PE 18:2_19:0

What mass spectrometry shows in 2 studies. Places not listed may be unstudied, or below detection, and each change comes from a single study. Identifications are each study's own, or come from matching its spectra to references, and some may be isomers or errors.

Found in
- inguinal adipose tissue (Mus musculus) | 1 study
- perigonadal adipose tissue (Mus musculus) | 1 study
- liver (Mus musculus) | 1 study
- liver tumor (Mus musculus) | 1 study